# LOC542519 Peptidylprolyl isomerase, Zea mays

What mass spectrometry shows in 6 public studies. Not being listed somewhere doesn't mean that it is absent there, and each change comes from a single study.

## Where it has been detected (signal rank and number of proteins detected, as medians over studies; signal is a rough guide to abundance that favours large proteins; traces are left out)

root (Zea mays with Herbaspirillum seropedicae) — no. 340 of 1000 (1 study)
leaf — no. 650 of 1600 (2 studies, 300 to 1000)
root — no. 690 of 1600 (4 studies, 280 to 1800)